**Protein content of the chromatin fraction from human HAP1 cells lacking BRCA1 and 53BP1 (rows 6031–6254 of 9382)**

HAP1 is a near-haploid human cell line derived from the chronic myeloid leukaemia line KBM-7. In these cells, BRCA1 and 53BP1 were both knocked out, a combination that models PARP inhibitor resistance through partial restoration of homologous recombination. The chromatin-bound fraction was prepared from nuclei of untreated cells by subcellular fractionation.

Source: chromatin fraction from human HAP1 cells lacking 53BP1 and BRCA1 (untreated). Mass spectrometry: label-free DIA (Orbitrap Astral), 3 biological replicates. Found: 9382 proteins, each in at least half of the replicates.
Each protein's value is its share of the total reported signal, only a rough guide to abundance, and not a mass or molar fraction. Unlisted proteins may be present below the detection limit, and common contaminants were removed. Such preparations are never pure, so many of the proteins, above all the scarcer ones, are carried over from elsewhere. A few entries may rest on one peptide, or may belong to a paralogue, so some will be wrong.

6031. SH3BP1 [Q9Y3L3]	13 ppm, annotated in: cell projection and cell junction
6032. KLHL26 [Q53HC5]	13 ppm
6033. GSKIP [Q9P0R6]	12 ppm, annotated in: cytoplasm and nucleus
6034. TP53BP1 [Q12888]	12 ppm, annotated in: nucleus and chromosome
6035. PWWP2A [Q96N64]	12 ppm, annotated in: nucleus
6036. ERF [P50548]	12 ppm, annotated in: nucleus
6037. SLC7A1 [P30825]	12 ppm, annotated in: cell membrane
6038. HAUS3 [Q68CZ6]	12 ppm, annotated in: cytoplasm and cytoskeleton
6039. ABCB1 [P08183]	12 ppm, annotated in: cell membrane and apical cell membrane
6040. HIC2 [Q96JB3]	12 ppm, annotated in: nucleus
6041. GRIN2A [Q12879]	12 ppm, annotated in: cell projection and dendritic spine
6042. BAP1 [Q92560]	12 ppm, annotated in: cytoplasm and nucleus
6043. DCAF5 [Q96JK2]	12 ppm
6044. SDR39U1 [Q9NRG7]	12 ppm
6045. CNOT4 [O95628]	12 ppm, annotated in: cytoplasm and nucleus
6046. TBC1D2B [Q9UPU7]	12 ppm, annotated in: early endosome
6047. ANTXR1 [Q9H6X2]	12 ppm, annotated in: cell membrane and cell projection
6048. MTM1 [Q13496]	12 ppm, annotated in: cytoplasm and cell membrane
6049. DMGDH [Q9UI17]	12 ppm, annotated in: mitochondrion
6050. ATP9A [O75110]	12 ppm, annotated in: early endosome membrane and recycling endosome membrane
6051. NISCH [Q9Y2I1]	12 ppm, annotated in: cell membrane and cytoplasm
6052. LETMD1 [Q6P1Q0]	12 ppm, annotated in: mitochondrion and nucleus
6053. AMPD3/AMPD2 [Q01432]	12 ppm
6054. SCAPER [Q9BY12]	12 ppm, annotated in: endoplasmic reticulum and nucleus
6055. ALG10/ALG10B [Q5BKT4]	12 ppm, annotated in: endoplasmic reticulum
6056. NUDT6 [P53370]	12 ppm, annotated in: cytoplasm and nucleus
6057. BRPF3 [Q9ULD4]	12 ppm, annotated in: nucleus
6058. KANK1 [Q14678]	12 ppm, annotated in: cytoplasm and cell cortex
6059. SETX [Q7Z333]	12 ppm, annotated in: nucleus and nucleoplasm
6060. SPATA20 [Q8TB22]	12 ppm, annotated in: secreted
6061. BRME1 [Q0VDD7]	12 ppm, annotated in: chromosome
6062. DLX6 [P56179]	12 ppm, annotated in: nucleus
6063. CDX2 [Q99626]	12 ppm, annotated in: nucleus
6064. KIF3C/KIF3B [O14782]	12 ppm, annotated in: cytoplasm and cytoskeleton
6065. DYSF [O75923]	12 ppm, annotated in: cell membrane and sarcolemma
6066. HNMT [P50135]	12 ppm, annotated in: cytoplasm
6067. FBXO11 [Q86XK2]	12 ppm, annotated in: nucleus and chromosome
6068. MPP7 [Q5T2T1]	12 ppm, annotated in: membrane and lateral cell membrane
6069. B3GLCT [Q6Y288]	12 ppm, annotated in: endoplasmic reticulum
6070. CYTH3/CYTH1/CYTH2 [O43739]	12 ppm, annotated in: cytoplasm and cytosol
6071. MOB3B/MOB3A [Q86TA1]	12 ppm
6072. BOD1 [Q96IK1]	12 ppm, annotated in: cytoplasm and cytoskeleton
6073. DNAJC16 [Q9Y2G8]	12 ppm, annotated in: endoplasmic reticulum
6074. OTUD7B [Q6GQQ9]	12 ppm, annotated in: cytoplasm and nucleus
6075. DNAJC6 [O75061]	12 ppm, annotated in: cytoplasmic vesicle and clathrin-coated vesicle
6076. TCF7/TCF7L1/TCF7L2 [P36402]	12 ppm, annotated in: nucleus
6077. ZFYVE16 [Q7Z3T8]	12 ppm, annotated in: cytoplasm and early endosome membrane
6078. MLLT11 [Q13015]	12 ppm, annotated in: nucleus and cytoplasm
6079. APOO [Q9BUR5]	12 ppm, annotated in: mitochondrion and secreted
6080. KBTBD6 [Q86V97]	12 ppm, annotated in: cytoplasm and nucleus
6081. FBRSL1 [Q9HCM7]	12 ppm
6082. MCU [Q8NE86]	12 ppm, annotated in: mitochondrion
6083. ZBTB21 [Q9ULJ3]	12 ppm, annotated in: nucleus
6084. SERAC1 [Q96JX3]	12 ppm, annotated in: mitochondrion and endoplasmic reticulum
6085. BTBD1 [Q9H0C5]	12 ppm, annotated in: cytoplasm
6086. TRIP11 [Q15643]	12 ppm, annotated in: Golgi and cytoplasm
6087. MARF1 [Q9Y4F3]	12 ppm, annotated in: peroxisome
6088. TMEM160 [Q9NX00]	12 ppm, annotated in: mitochondrion
6089. GAB2 [Q9UQC2]	12 ppm, annotated in: cytoplasm and cell membrane
6090. ZBTB2 [Q8N680]	12 ppm, annotated in: nucleus
6091. TRIOBP [Q9H2D6]	12 ppm, annotated in: nucleus and cytoplasm
6092. ANKRD40 [Q6AI12]	12 ppm
6093. RAB22A [Q9UL26]	12 ppm, annotated in: endosome membrane and cell membrane
6094. DNAL4 [O96015]	12 ppm, annotated in: cytoplasm and cytoskeleton
6095. PHLDB1 [Q86UU1]	12 ppm
6096. EFCAB14 [O75071]	12 ppm
6097. MIB1 [Q86YT6]	12 ppm, annotated in: cytoplasm and cytoskeleton
6098. TSEN54 [Q7Z6J9]	12 ppm, annotated in: nucleus and nucleolus
6099. LIX1L [Q8IVB5]	12 ppm
6100. TMEM237 [Q96Q45]	12 ppm, annotated in: membrane and cell projection
6101. APOE [P02649]	12 ppm, annotated in: secreted and extracellular space
6102. FBXO9 [Q9UK97]	12 ppm, annotated in: cytoplasm
6103. FBXO41 [Q8TF61]	12 ppm
6104. WDCP [Q9H6R7]	12 ppm
6105. PLD2 [O14939]	12 ppm, annotated in: cell membrane
6106. PPFIBP1/PPFIBP2 [Q86W92]	12 ppm, annotated in: cytoplasm and cell cortex
6107. ZFPL1 [O95159]	12 ppm, annotated in: Golgi
6108. PARP9 [Q8IXQ6]	12 ppm, annotated in: cytoplasm and cytosol
6109. CERS5 [Q8N5B7]	12 ppm, annotated in: endoplasmic reticulum
6110. GOLGA8J [A6NMD2]	12 ppm
6111. SLC15A4 [Q8N697]	12 ppm, annotated in: lysosome and endosome membrane
6112. TBC1D22A [Q8WUA7]	12 ppm
6113. PABIR2 [Q7Z309]	12 ppm
6114. ARL5A [Q9Y689]	12 ppm
6115. RHPN2 [Q8IUC4]	12 ppm, annotated in: cytoplasm and perinuclear region
6116. PRMT6 [Q96LA8]	12 ppm, annotated in: nucleus
6117. CENPE [Q02224]	12 ppm, annotated in: chromosome and centromere
6118. WDR45 [Q9Y484]	12 ppm, annotated in: preautophagosomal structure and cytoplasm
6119. COMMD1 [Q8N668]	12 ppm, annotated in: nucleus and cytoplasm
6120. SH3D19 [Q5HYK7]	12 ppm, annotated in: cytoplasm and nucleus
6121. CASKIN2/LSM7 [Q8WXE0]	12 ppm, annotated in: cytoplasm
6122. HERC5 [Q9UII4]	12 ppm, annotated in: cytoplasm and perinuclear region
6123. CHRNE [Q04844]	12 ppm, annotated in: postsynaptic cell membrane and cell membrane
6124. ARFIP2 [P53365]	12 ppm, annotated in: Golgi
6125. DMXL2 [Q8TDJ6]	12 ppm, annotated in: cytoplasmic vesicle and secretory vesicle
6126. AVEN [Q9NQS1]	12 ppm, annotated in: endomembrane system
6127. TBC1D17 [Q9HA65]	12 ppm, annotated in: cytoplasmic vesicle and autophagosome
6128. DOLK [Q9UPQ8]	12 ppm, annotated in: endoplasmic reticulum
6129. KBTBD4 [Q9NVX7]	12 ppm
6130. ERICH5 [Q6P6B1]	12 ppm
6131. CAMSAP2 [Q08AD1]	12 ppm, annotated in: cytoplasm and cytoskeleton
6132. ARHGAP11A [Q6P4F7]	12 ppm, annotated in: nucleus
6133. SYNRG [Q9UMZ2]	12 ppm, annotated in: cytoplasm and Golgi
6134. PPP2R2D [Q66LE6]	12 ppm, annotated in: cytoplasm
6135. MRPL51 [Q4U2R6]	12 ppm, annotated in: mitochondrion
6136. AP4S1 [Q9Y587]	12 ppm, annotated in: Golgi
6137. COL18A1 [P39060]	12 ppm, annotated in: secreted and extracellular space
6138. SLC25A20 [O43772]	12 ppm, annotated in: mitochondrion
6139. SCAP [Q12770]	12 ppm, annotated in: endoplasmic reticulum and Golgi
6140. ZCCHC4 [Q9H5U6]	12 ppm, annotated in: nucleus and nucleolus
6141. UBFD1 [O14562]	12 ppm
6142. DCAF6 [Q58WW2]	12 ppm, annotated in: nucleus
6143. COL6A5 [A8TX70]	12 ppm, annotated in: secreted and extracellular space
6144. NR2F6 [P10588]	12 ppm, annotated in: nucleus
6145. NAXD [Q8IW45]	12 ppm, annotated in: mitochondrion
6146. BAHCC1 [Q9P281]	12 ppm
6147. APBB2 [Q92870]	12 ppm, annotated in: endoplasmic reticulum and Golgi
6148. BCAP29 [Q9UHQ4]	12 ppm, annotated in: endoplasmic reticulum
6149. TRIT1 [Q9H3H1]	12 ppm, annotated in: mitochondrion and cytoplasm
6150. RSRC1 [Q96IZ7]	12 ppm, annotated in: nucleus and cytoplasm
6151. PTRH1 [Q86Y79]	12 ppm
6152. NEIL2 [Q969S2]	12 ppm, annotated in: nucleus
6153. NPRL2 [Q8WTW4]	12 ppm, annotated in: lysosome
6154. RAVER2 [Q9HCJ3]	12 ppm, annotated in: nucleus and cytoplasm
6155. ARL6IP4 [Q66PJ3]	12 ppm, annotated in: nucleus and nucleolus
6156. BEND7 [Q8N7W2]	12 ppm
6157. PDCD7 [Q8N8D1]	12 ppm, annotated in: nucleus
6158. PTEN [P60484]	12 ppm, annotated in: cytoplasm and nucleus
6159. RIGI [O95786]	12 ppm, annotated in: cytoplasm and cell projection
6160. INSR [P06213]	12 ppm, annotated in: cell membrane and late endosome
6161. MYO9B [Q13459]	12 ppm, annotated in: cytoplasm and cell cortex
6162. ZNF768 [Q9H5H4]	12 ppm, annotated in: nucleus and chromosome
6163. SNTG1 [Q9NSN8]	12 ppm, annotated in: cytoplasm and cytoskeleton
6164. OCIAD2 [Q56VL3]	12 ppm, annotated in: endosome and mitochondrion
6165. DCAF8 [Q5TAQ9]	12 ppm, annotated in: nucleus and cytoplasm
6166. AKAP11 [Q9UKA4]	12 ppm, annotated in: cytoplasm and cytoskeleton
6167. SLC27A3 [Q5K4L6]	12 ppm, annotated in: mitochondrion
6168. LARP6 [Q9BRS8]	12 ppm, annotated in: cytoplasm and nucleus
6169. ANKRD27 [Q96NW4]	12 ppm, annotated in: early endosome and late endosome
6170. TBC1D31 [Q96DN5]	12 ppm, annotated in: cytoplasm and cytoskeleton
6171. CRADD [P78560]	12 ppm, annotated in: cytoplasm and nucleus
6172. ALS2 [Q96Q42]	12 ppm
6173. TERF1 [P54274]	12 ppm, annotated in: nucleus and cytoplasm
6174. ZNF711 [Q9Y462]	12 ppm, annotated in: nucleus
6175. WIPF1 [O43516]	12 ppm, annotated in: cytoplasmic vesicle and cytoplasm
6176. TOR1A [O14656]	12 ppm, annotated in: endoplasmic reticulum and nucleus
6177. DMAC2 [Q9NW81]	12 ppm, annotated in: mitochondrion
6178. COA3 [Q9Y2R0]	12 ppm, annotated in: mitochondrion
6179. PLCD3 [Q8N3E9]	12 ppm, annotated in: membrane and cytoplasm
6180. BRWD1 [Q9NSI6]	12 ppm, annotated in: cytoplasm and nucleus
6181. SHB [Q15464]	12 ppm, annotated in: cytoplasm and cell membrane
6182. RINT1 [Q6NUQ1]	12 ppm, annotated in: cytoplasm and endoplasmic reticulum
6183. COQ3 [Q9NZJ6]	12 ppm, annotated in: mitochondrion
6184. BCAR1/NEDD9 [P56945]	12 ppm, annotated in: cell junction and focal adhesion
6185. QSOX1 [O00391]	12 ppm, annotated in: Golgi and secreted
6186. DTD2 [Q96FN9]	12 ppm, annotated in: cytoplasm
6187. NDRG2 [Q9UN36]	12 ppm, annotated in: cytoplasm and perinuclear region
6188. PLXNC1 [O60486]	12 ppm, annotated in: membrane
6189. COL2A1 [P02458]	12 ppm, annotated in: secreted and extracellular space
6190. ATG4C [Q96DT6]	12 ppm, annotated in: cytoplasm
6191. MCRS1 [Q96EZ8]	12 ppm, annotated in: nucleus and nucleolus
6192. RUNX3 [Q13761]	12 ppm, annotated in: nucleus and cytoplasm
6193. JUND [P17535]	12 ppm, annotated in: nucleus
6194. SLC52A2 [Q9HAB3]	12 ppm, annotated in: cell membrane
6195. DSTYK [Q6XUX3]	12 ppm, annotated in: cytoplasm and cell membrane
6196. SCAI [Q8N9R8]	12 ppm, annotated in: membrane and nucleus
6197. DIS3L [Q8TF46]	12 ppm, annotated in: cytoplasm
6198. NADK [O95544]	12 ppm
6199. CKM [P06732]	12 ppm, annotated in: cytoplasm
6200. FAM168A [Q92567]	12 ppm
6201. AGTPBP1 [Q9UPW5]	12 ppm, annotated in: cytoplasm and cytosol
6202. NOTCH3 [Q9UM47]	12 ppm, annotated in: cell membrane and nucleus
6203. CTSF [Q9UBX1]	12 ppm, annotated in: lysosome
6204. SFXN4 [Q6P4A7]	12 ppm, annotated in: mitochondrion
6205. GPR89A/GPR89B [B7ZAQ6]	12 ppm, annotated in: Golgi
6206. PIAS2 [O75928]	12 ppm, annotated in: nucleus and pml body
6207. OSBPL1A [Q9BXW6]	12 ppm, annotated in: late endosome
6208. INPP5A [Q14642]	12 ppm, annotated in: cell membrane and cell projection
6209. PAGR1 [Q9BTK6]	12 ppm, annotated in: nucleus
6210. KIAA1191 [Q96A73]	12 ppm, annotated in: cytoplasm
6211. LYZ [P61626]	12 ppm, annotated in: secreted
6212. CIAO3 [Q9H6Q4]	12 ppm
6213. EMILIN3 [Q9NT22]	12 ppm, annotated in: secreted and extracellular space
6214. RADIL [Q96JH8]	12 ppm
6215. RFX5 [P48382]	12 ppm, annotated in: nucleus
6216. SCRN2 [Q96FV2]	12 ppm
6217. IQSEC1 [Q6DN90]	12 ppm, annotated in: cytoplasm and nucleus
6218. NOTCH1/NOTCH3 [P46531]	12 ppm, annotated in: cell membrane and late endosome membrane
6219. TXNDC16 [Q9P2K2]	11 ppm, annotated in: secreted and endoplasmic reticulum
6220. HAPLN3 [Q96S86]	11 ppm, annotated in: secreted and extracellular space
6221. TAPT1 [Q6NXT6]	11 ppm, annotated in: cytoplasm and cytoskeleton
6222. VPS50 [Q96JG6]	11 ppm, annotated in: recycling endosome and membrane
6223. SLC11A2 [P49281]	11 ppm, annotated in: early endosome membrane and apical cell membrane
6224. HMGN3 [Q15651]	11 ppm, annotated in: nucleus
6225. INPP4A [Q96PE3]	11 ppm, annotated in: early endosome membrane and recycling endosome membrane
6226. WDR47 [O94967]	11 ppm, annotated in: cytoplasm and cytoskeleton
6227. COX11 [Q9Y6N1]	11 ppm, annotated in: mitochondrion
6228. SMIM12 [Q96EX1]	11 ppm, annotated in: membrane
6229. MECOM [Q03112]	11 ppm, annotated in: nucleus and cytoplasm
6230. SLC12A6/SLC12A4 [Q9UHW9]	11 ppm, annotated in: cell membrane and basolateral cell membrane
6231. POLE4 [Q9NR33]	11 ppm, annotated in: nucleus
6232. IFT56 [A0AVF1]	11 ppm, annotated in: cell projection and cilium
6233. SREBF2 [Q12772]	11 ppm, annotated in: endoplasmic reticulum and Golgi
6234. PLD6 [Q8N2A8]	11 ppm, annotated in: mitochondrion and Golgi
6235. DPF1 [Q92782]	11 ppm, annotated in: cytoplasm and nucleus
6236. FBXO28 [Q9NVF7]	11 ppm, annotated in: chromosome and centromere
6237. PLCG2 [P16885]	11 ppm, annotated in: membrane raft
6238. PARP12 [Q9H0J9]	11 ppm, annotated in: nucleus and Golgi
6239. KCTD1 [Q719H9]	11 ppm, annotated in: nucleus
6240. CPNE7 [Q9UBL6]	11 ppm, annotated in: cytoplasm and nucleus
6241. NFKBIB [Q15653]	11 ppm, annotated in: cytoplasm and nucleus
6242. EEIG2 [Q5T8I3]	11 ppm
6243. HOXA10 [P31260]	11 ppm, annotated in: nucleus
6244. MICB [Q29980]	11 ppm, annotated in: cell membrane
6245. IQGAP3 [Q86VI3]	11 ppm
6246. ZFYVE19 [Q96K21]	11 ppm, annotated in: cytoplasm and cytoskeleton
6247. PIKFYVE [Q9Y2I7]	11 ppm, annotated in: endosome membrane and early endosome membrane
6248. LRRC7/ERBIN [Q96NW7]	11 ppm, annotated in: cytoplasm and postsynaptic density
6249. ELF2 [Q15723]	11 ppm, annotated in: nucleus
6250. ELMO2 [Q96JJ3]	11 ppm, annotated in: cytoplasm and cytosol
6251. SNRNP48 [Q6IEG0]	11 ppm, annotated in: nucleus
6252. FHIP1B [Q8N612]	11 ppm
6253. TROAP [Q12815]	11 ppm, annotated in: cytoplasm
6254. PRICKLE3 [O43900]	11 ppm, annotated in: cytoplasm and cell membrane